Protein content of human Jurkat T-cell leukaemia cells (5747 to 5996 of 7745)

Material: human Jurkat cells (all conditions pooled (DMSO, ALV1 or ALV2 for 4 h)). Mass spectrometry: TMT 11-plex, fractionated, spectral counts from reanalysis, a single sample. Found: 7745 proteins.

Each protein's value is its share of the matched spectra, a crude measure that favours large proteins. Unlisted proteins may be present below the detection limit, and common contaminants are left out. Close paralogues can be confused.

gene,protein id,share (ppm)
NFU1,Q9UMS0,34
JMJD4,Q9H9V9,34
PCGF6,Q9BYE7,34
UPRT,Q96BW1,34
DHRS13,Q6UX07,34
OVCA2,Q8WZ82,34
DIPK1A,Q5T7M9,34
FLT1,P17948,34
B3GLCT,Q6Y288,34
RPUSD3,Q6P087,34
GORAB,Q5T7V8,34
NTAQ1,Q96HA8,34
TBCEL,Q5QJ74,34
NECTIN1,Q15223,34
MED10,Q9BTT4,34
LRRC14,Q15048,34
ACYP2,P14621,34
C2CD2L,O14523,34
STX16,O14662,34
KLHL18,O94889,34
FBRS,Q9HAH7,34
MBIP,Q9NS73,34
RAB23,Q9ULC3,34
SEC22A,Q96IW7,30
CYBC1,Q9BQA9,30
TMEM109,Q9BVC6,30
MSRB2,Q9Y3D2,30
COMMD2,Q86X83,30
ATP5IF1,Q9UII2,30
ATXN7,O15265,30
MRPL20,Q9BYC9,30
PCBD2,Q9H0N5,30
PLGRKT,Q9HBL7,30
PRKACB,P22694,30
ITM2B,Q9Y287,30
RPP14,O95059,30
RFLNB,Q8N5W9,30
EIF4EBP2,Q13542,30
NRM,Q8IXM6,30
ATP5MK,Q96IX5,30
VAMP5,O95183,30
MRPL21,Q7Z2W9,30
BUD23,O43709,30
CD81,P60033,30
SDF2,Q99470,30
BET1,O15155,30
CHRAC1,Q9NRG0,30
VHL,P40337,30
RPL35,P42766,30
MED19,A0JLT2,30
SLC7A1,P30825,30
FAM221A,A4D161,30
MRPS12,O15235,30
DDX11,Q96FC9,30
UBE2C,O00762,30
MZT2B,Q6NZ67,30
CRIPT,Q9P021,30
BCL11A,Q9H165,30
PEA15,Q15121,30
FLVCR1,Q9Y5Y0,30
KLF12,Q9Y4X4,30
ARSA,P15289,30
C1orf174,Q8IYL3,30
LGMN,Q99538,30
POLE4,Q9NR33,30
SCD,O00767,30
MRPL41,Q8IXM3,30
YIPF3,Q9GZM5,30
MGST3,O14880,30
CDC42SE2,Q9NRR3,30
TRAPPC2,P0DI81,30
EIF1AX,P47813,30
RAP1A,P62834,30
SSBP2,P81877,30
JAM3,Q9BX67,30
ZCRB1,Q8TBF4,30
STING1,Q86WV6,30
GNPDA2,Q8TDQ7,30
JUND,P17535,30
RNF13,O43567,30
CDS2,O95674,30
HINT3,Q9NQE9,30
MRPL27,Q9P0M9,30
AP1AR,Q63HQ0,30
MED28,Q9H204,30
SEC11C,Q9BY50,30
SCNM1,Q9BWG6,30
RAB3IP,Q96QF0,30
VTI1A,Q96AJ9,30
FAM168A,Q92567,30
CHAC2,Q8WUX2,30
CRTC1,Q6UUV9,30
C2orf76,Q3KRA6,30
FOXJ3,Q9UPW0,30
QPRT,Q15274,30
CETN2,P41208,30
PTTG1,O95997,30
NDUFB8,O95169,30
CREG1,O75629,30
HTRA2,O43464,30
NDUFB4,O95168,30
ENO3,P13929,30
RAB37,Q96AX2,30
NCEH1,Q6PIU2,30
ERO1B,Q86YB8,30
GPATCH2L,Q9NWQ4,30
CDCA4,Q9BXL8,30
TAMM41,Q96BW9,30
TANK,Q92844,30
MAIP1,Q8WWC4,30
PIGO,Q8TEQ8,30
NFATC2IP,Q8NCF5,30
SMAP1,Q8IYB5,30
UVSSA,Q2YD98,30
ALG11,Q2TAA5,30
MCL1,Q07820,30
CTSW,P56202,30
CLCN6,P51797,30
NUDT2,P50583,30
CHN1,P15882,30
ZNF316,A6NFI3,30
CDC34,P49427,30
UCK1,Q9HA47,30
CCDC51,Q96ER9,30
DVL3,Q92997,30
PPP3CA,Q08209,30
RXRA,P19793,30
DGKQ,P52824,30
CD6,P30203,30
GATA3,P23771,30
TFEB,P19484,30
CD4,P01730,30
TRIM13,O60858,30
TMEM126A,Q9H061,30
FBXL12,Q9NXK8,30
SLC4A2,P04920,30
RABL2A,Q9UBK7,30
IFT88,Q13099,30
MAP3K1,Q13233,30
NDUFAF5,Q5TEU4,30
WDR25,Q64LD2,30
ZSCAN25,Q6NSZ9,30
KSR1,Q8IVT5,30
FBXO7,Q9Y3I1,30
CRYL1,Q9Y2S2,30
CDYL,Q9Y232,30
DPP7,Q9UHL4,30
ACSS2,Q9NR19,30
ARL6,Q9H0F7,30
RAB24,Q969Q5,30
SLC25A40,Q8TBP6,30
GABPB2,Q8TAK5,30
MON1A,Q86VX9,30
DGLUCY,Q7Z3D6,30
DPH6,Q7L8W6,30
LPCAT2,Q7L5N7,30
GDPGP1,Q6ZNW5,30
HENMT1,Q5T8I9,30
MAP9,Q49MG5,30
ZNF800,Q2TB10,30
FASTKD3,Q14CZ7,30
ALKBH1,Q13686,30
HMGXB3,Q12766,30
APLP2,Q06481,30
AXIN1,O15169,30
SLC33A1,O00400,30
R3HDM2,Q9Y2K5,30
B3GNT2,Q9NY97,30
ZNF444,Q8N0Y2,30
PLD3,Q8IV08,30
BLOC1S3,Q6QNY0,30
ERCC8,Q13216,30
MLLT3,P42568,30
NPC1,O15118,30
CEP20,Q96NB1,30
SLC39A14,Q15043,30
NOL4L,Q96MY1,30
AKR1C3,P42330,30
GNA12,Q03113,30
CCNT2,O60583,30
SMARCA1,P28370,30
USP9Y,O00507,30
NEU3,Q9UQ49,30
PDP2,Q9P2J9,30
EURL,Q9NYK6,30
TIMM21,Q9BVV7,30
MTNAP1,Q9BSJ5,30
EIF2AK1,Q9BQI3,30
PURB,Q96QR8,30
OMA1,Q96E52,30
SLC25A46,Q96AG3,30
WDR17,Q8IZU2,30
VANGL1,Q8TAA9,30
PLA2G15,Q8NCC3,30
RBFA,Q8N0V3,30
CAMKK1,Q8N5S9,30
EEF2KMT,Q96G04,30
RAB2B,Q8WUD1,30
TEDC2,Q7L2K0,30
EXOG,Q9Y2C4,30
RASSF1,Q9NS23,30
NMNAT1,Q9HAN9,30
TASP1,Q9H6P5,30
MRPL9,Q9BYD2,30
CABLES2,Q9BTV7,30
MNT,Q99583,30
FAM210A,Q96ND0,30
DDRGK1,Q96HY6,30
ADAT3,Q96EY9,30
SPACA9,Q96E40,30
COMMD7,Q86VX2,30
ALKBH2,Q6NS38,30
HASPIN,Q8TF76,30
DHRS7B,Q6IAN0,30
SLC39A6,Q13433,30
NPRL3,Q12980,30
STX4,Q12846,30
ARG2,P78540,30
MBP,P02686,30
TGFB1,P01137,30
LAT,O43561,30
NME4,O00746,30
DPH7,Q9BTV6,30
BOD1,Q96IK1,30
MTERF3,Q96E29,30
SREBF1,P36956,30
NFIL3,Q16649,30
DCLRE1B,Q9H816,30
UBP1,Q9NZI7,30
MCM8,Q9UJA3,30
RASAL1,O95294,30
PHYH,O14832,30
TRDMT1,O14717,30
RAB39B,Q96DA2,30
EPC2,Q52LR7,30
WIPF2,Q8TF74,30
JARID2,Q92833,30
B3GALT6,Q96L58,30
NAT1,P18440,30
ARSB,P15848,30
IFIT2,P09913,30
RNF8,O76064,30
IKZF3,Q9UKT9,30
RCBTB1,Q8NDN9,30
SSH1,Q8WYL5,30
RPS6KA4,O75676,30
ZNF512,Q96ME7,30
ZSWIM3,Q96MP5,30
MYO1C,O00159,30
SPG7,Q9UQ90,30